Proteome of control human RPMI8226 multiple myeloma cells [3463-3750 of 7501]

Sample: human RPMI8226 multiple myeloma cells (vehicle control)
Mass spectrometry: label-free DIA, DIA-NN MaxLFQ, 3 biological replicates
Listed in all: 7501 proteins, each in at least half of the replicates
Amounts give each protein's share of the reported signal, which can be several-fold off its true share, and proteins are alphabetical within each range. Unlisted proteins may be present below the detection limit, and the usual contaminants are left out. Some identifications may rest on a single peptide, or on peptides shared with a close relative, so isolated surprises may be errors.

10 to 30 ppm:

| symbol | accession |
| --- | --- |
| AACS | Q86V21 |
| ABCG2 | Q9UNQ0 |
| ABHD10 | Q9NUJ1 |
| ACP3 | P15309 |
| ACTR6 | Q9GZN1 |
| ADAM15 | Q13444 |
| AGFG1 | P52594 |
| AK3 | Q9UIJ7 |
| AKT1S1 | Q96B36 |
| AMDHD2 | Q9Y303 |
| APOL3 | O95236 |
| APOOL | Q6UXV4 |
| APP | P05067 |
| ARHGEF7 | Q14155 |
| ARID3B | Q8IVW6 |
| ARIH2 | O95376 |
| ARMCX3 | Q9UH62 |
| ASAH1 | Q13510 |
| ASB9 | Q96DX5 |
| ASCC1 | Q8N9N2 |
| ASCC2 | Q9H1I8 |
| ASF1A | Q9Y294 |
| ATF6B | Q99941 |
| ATG9A | Q7Z3C6 |
| ATP11B | Q9Y2G3 |
| AUP1 | Q9Y679 |
| BABAM2 | Q9NXR7 |
| BAG1 | Q99933 |
| BIRC5 | O15392 |
| BOLA3 | Q53S33 |
| BPHL | Q86WA6 |
| BRD2 | P25440 |
| BRD7 | Q9NPI1 |
| C17orf75 | Q9HAS0 |
| CBX8 | Q9HC52 |
| CCDC134 | Q9H6E4 |
| CCDC43 | Q96MW1 |
| CCDC6 | Q16204 |
| CCNB1 | P14635 |
| CD300A | Q9UGN4 |
| CD48 | P09326 |
| CDC34 | P49427 |
| CDC40 | O60508 |
| CDK18 | Q07002 |
| CHAF1B | Q13112 |
| CHD8 | Q9HCK8 |
| CIP2A | Q8TCG1 |
| CIZ1 | Q9ULV3 |
| CKAP2 | Q8WWK9 |
| CLN5 | O75503 |
| CLP1 | Q92989 |
| CNOT2 | Q9NZN8 |
| COG4 | Q9H9E3 |
| COMMD1 | Q8N668 |
| COPS7A | Q9UBW8 |
| CRADD | P78560 |
| CTCF | P49711 |
| CTH | P32929 |
| CYBC1 | Q9BQA9 |
| CYFIP1 | Q7L576 |
| CYSTM1 | Q9H1C7 |
| DCAF1 | Q9Y4B6 |
| DCP1A | Q9NPI6 |
| DDB2 | Q92466 |
| DDX3Y | O15523 |
| DDX49 | Q9Y6V7 |
| DENND11 | A4D1U4 |
| DGUOK | Q16854 |
| DHCR24 | Q15392 |
| DHTKD1 | Q96HY7 |
| DOCK5 | Q9H7D0 |
| DOP1B | Q9Y3R5 |
| DPH2 | Q9BQC3 |
| DST | Q03001 |
| DYNLT1 | P63172 |
| EDEM1 | Q92611 |
| EHMT1 | Q9H9B1 |
| EHMT2 | Q96KQ7 |
| EML1 | O00423 |
| ENDOG | Q14249 |
| ERCC6L | Q2NKX8 |
| ESD | P10768 |
| EXOSC4 | Q9NPD3 |
| FARS2 | O95363 |
| FAS | P25445 |
| FCHO1 | O14526 |
| FHIP2A | Q5W0V3 |
| FLI1 | Q01543 |
| FOXK1 | P85037 |
| FOXRED1 | Q96CU9 |
| G6PC3 | Q9BUM1 |
| GAA | P10253 |
| GALE | Q14376 |
| GALNT1 | Q10472 |
| GAS6 | Q14393 |
| GCA | P28676 |
| GFM2 | Q969S9 |
| GINS1 | Q14691 |
| GINS4 | Q9BRT9 |
| GLTP | Q9NZD2 |
| GNL2 | Q13823 |
| GPR82 | Q96P67 |
| GUF1 | Q8N442 |
| HDDC3 | Q8N4P3 |
| HERC1 | Q15751 |
| HGH1 | Q9BTY7 |
| HIKESHI | Q53FT3 |
| HIRIP3 | Q9BW71 |
| HPDL | Q96IR7 |
| HSD17B8 | Q92506 |
| IFIH1 | Q9BYX4 |
| IGF2R | P11717 |
| IL19 | Q9UHD0 |
| INTS10 | Q9NVR2 |
| IREB2 | P48200 |
| IRF2 | P14316 |
| IRF3 | Q14653 |
| ISG20 | Q96AZ6 |
| KAT7 | O95251 |
| KDELR1 | P24390 |
| KDM2B | Q8NHM5 |
| KDM3A | Q9Y4C1 |
| KIAA2013 | Q8IYS2 |
| LANCL2 | Q9NS86 |
| LCMT1 | Q9UIC8 |
| LENG8 | Q96PV6 |
| LIPG | Q9Y5X9 |
| LRWD1 | Q9UFC0 |
| MAF | O75444 |
| MAGEA1 | P43355 |
| MALT1 | Q9UDY8 |
| MBD3 | O95983 |
| MCAM | P43121 |
| MED25 | Q71SY5 |
| MED6 | O75586 |
| METTL14 | Q9HCE5 |
| MFSD1 | Q9H3U5 |
| MGST3 | O14880 |
| MIOS | Q9NXC5 |
| MLLT1 | Q03111 |
| MMS19 | Q96T76 |
| MON2 | Q7Z3U7 |
| MORC3 | Q14149 |
| MPG | P29372 |
| MPHOSPH8 | Q99549 |
| MSTO1 | Q9BUK6 |
| MTPAP | Q9NVV4 |
| MYCBP2 | O75592 |
| MYO18B | Q8IUG5 |
| MYO19 | Q96H55 |
| NAA35 | Q5VZE5 |
| NBN | O60934 |
| NCBP3 | Q53F19 |
| NCOR2 | Q9Y618 |
| NFATC2IP | Q8NCF5 |
| NGDN | Q8NEJ9 |
| NKAP | Q8N5F7 |
| NOL9 | Q5SY16 |
| NOTCH2 | Q04721 |
| NSL1 | Q96IY1 |
| NSUN5 | Q96P11 |
| NTMT1 | Q9BV86 |
| NUDT1 | P36639 |
| NUDT9 | Q9BW91 |
| NUFIP2 | Q7Z417 |
| OSBPL11 | Q9BXB4 |
| OXA1L | Q15070 |
| PARL | Q9H300 |
| PDK3 | Q15120 |
| PDLIM5 | Q96HC4 |
| PDRG1 | Q9NUG6 |
| PET100 | P0DJ07 |
| PEX14 | O75381 |
| PHACTR4 | Q8IZ21 |
| POLR3A | O14802 |
| POU2AF1 | Q16633 |
| PPM1B | O75688 |
| PPP2R5A | Q15172 |
| PRIM2 | P49643 |
| PRKCD | Q05655 |
| PSEN1 | P49768 |
| PTPN23 | Q9H3S7 |
| PURA | Q00577 |
| RAB33B | Q9H082 |
| RABEP2 | Q9H5N1 |
| RALBP1 | Q15311 |
| RANBP9 | Q96S59 |
| RASSF5 | Q8WWW0 |
| RB1 | P06400 |
| RBBP6 | Q7Z6E9 |
| RBM47 | A0AV96 |
| RBM7 | Q9Y580 |
| REPIN1 | Q9BWE0 |
| RFTN1 | Q14699 |
| RHOG | P84095 |
| RIPK1 | Q13546 |
| RMDN3 | Q96TC7 |
| RNF181 | Q9P0P0 |
| RPS19BP1 | Q86WX3 |
| RSL24D1 | Q9UHA3 |
| RSRC2 | Q7L4I2 |
| SAMD9 | Q5K651 |
| SAP30 | O75446 |
| SARDH | Q9UL12 |
| SCAF11 | Q99590 |
| SCAF8 | Q9UPN6 |
| SCAMP1 | O15126 |
| SCO1 | O75880 |
| SDE2 | Q6IQ49 |
| SDHAF2 | Q9NX18 |
| SEMA4A | Q9H3S1 |
| SENP1 | Q9P0U3 |
| SERPINH1 | P50454 |
| SETD3 | Q86TU7 |
| SETX | Q7Z333 |
| SFXN4 | Q6P4A7 |
| SGTB | Q96EQ0 |
| SHANK2 | Q9UPX8 |
| SHTN1 | A0MZ66 |
| SKA3 | Q8IX90 |
| SLC12A2 | P55011 |
| SLC17A5 | Q9NRA2 |
| SLC25A15 | Q9Y619 |
| SLC25A19 | Q9HC21 |
| SLC39A3 | Q9BRY0 |
| SMC5 | Q8IY18 |
| SMC6 | Q96SB8 |
| SMG8 | Q8ND04 |
| SMPD4 | Q9NXE4 |
| SNAPIN | O95295 |
| SNX11 | Q9Y5W9 |
| SORBS3 | O60504 |
| SP1 | P08047 |
| SPTLC2 | O15270 |
| SRFBP1 | Q8NEF9 |
| STARD7 | Q9NQZ5 |
| STRIP1 | Q5VSL9 |
| SUN1 | O94901 |
| SURF1 | Q15526 |
| SUV39H1 | O43463 |
| SVIP | Q8NHG7 |
| SYK | P43405 |
| TAF7 | Q15545 |
| TAF9 | Q16594 |
| TBC1D17 | Q9HA65 |
| TBCC | Q15814 |
| TEX10 | Q9NXF1 |
| TIMM17B | O60830 |
| TIMM29 | Q9BSF4 |
| TLE5 | Q08117 |
| TMED1 | Q13445 |
| TMEM201 | Q5SNT2 |
| TMF1 | P82094 |
| TNKS1BP1 | Q9C0C2 |
| TOM1 | O60784 |
| TOR2A | Q5JU69 |
| TOR3A | Q9H497 |
| TP53 | P04637 |
| TPST2 | O60704 |
| TRAF3IP3 | Q9Y228 |
| TRIM47 | Q96LD4 |
| TRIM72 | Q6ZMU5 |
| TRMU | O75648 |
| TTI1 | O43156 |
| TUBGCP3 | Q96CW5 |
| TXNDC9 | O14530 |
| UBE2B | P63146 |
| UBL4A | P11441 |
| UBR7 | Q8N806 |
| UBXN6 | Q9BZV1 |
| UNC119B | A6NIH7 |
| UNG | P13051 |
| USP36 | Q9P275 |
| USP9Y | O00507 |
| UTP25 | Q68CQ4 |
| UTP6 | Q9NYH9 |
| VPS11 | Q9H270 |
| VPS33A | Q96AX1 |
| VPS33B | Q9H267 |
| WDR59 | Q6PJI9 |
| WDR6 | Q9NNW5 |
| XRCC4 | Q13426 |
| XRN1 | Q8IZH2 |
| ZBTB7A | O95365 |
| ZC3H7A | Q8IWR0 |
| ZFC3H1 | O60293 |
| ZFP1 | Q6P2D0 |
| ZMYM3 | Q14202 |